## ZMO1967 (beta-lactamase), Zymomonas mobilis

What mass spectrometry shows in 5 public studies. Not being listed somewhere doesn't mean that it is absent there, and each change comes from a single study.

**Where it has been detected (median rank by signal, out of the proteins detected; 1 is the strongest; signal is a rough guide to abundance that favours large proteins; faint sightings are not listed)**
cultured cells | rank 990 of 1500 (4 studies, 920 to 1100)

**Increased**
cellobiose-adapted growth vs glucose growth [cell pellets of Zymomonas mobilis ZM4 expressing Caulobacter crescentus glycosyl hydrolase GH3]: 3.9x (n=3)
sucrose-adapted growth vs glucose growth [cell pellets of Zymomonas mobilis ZM4 expressing Caulobacter crescentus glycosyl hydrolase GH3]: 2.4x (n=3)
minimal vs rich medium, anaerobic, growth phase [Zymomonas mobilis ZM4 cells grown in minimal medium with glucose vs Zymomonas mobilis ZM4 cells grown in rich medium with glucose]: 1.6x (n=3)
minimal vs rich medium, anaerobic, stationary phase [Zymomonas mobilis ZM4 cells grown in minimal medium with glucose vs Zymomonas mobilis ZM4 cells grown in rich medium with glucose]: 1.7x (n=3)

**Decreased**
cellobiose-adapted growth vs glucose growth [extracellular fraction (culture supernatant) of Zymomonas mobilis ZM4 expressing Caulobacter crescentus glycosyl hydrolase GH3]: 2x (n=3)
sucrose-adapted growth vs glucose growth [extracellular fraction (culture supernatant) of Zymomonas mobilis ZM4 expressing Caulobacter crescentus glycosyl hydrolase GH3]: 2.1x (n=3)
aerobic vs anaerobic growth, rich medium, growth phase [Zymomonas mobilis ZM4 cells grown in rich medium with glucose]: 1.5x (n=3)
aerobic vs anaerobic growth, rich medium, stationary phase [Zymomonas mobilis ZM4 cells grown in rich medium with glucose]: 1.5x (n=3)
50% hydrolysate vs minimal medium [Zymomonas mobilis ZM4 cultures grown anaerobically]: 1.5x (n=3)
100% hydrolysate vs minimal medium [Zymomonas mobilis ZM4 cultures grown anaerobically]: 2x (n=3)
0.15 M isobutanol vs untreated minimal medium [Zymomonas mobilis ZM4 cultures grown anaerobically]: 1.6x (n=4)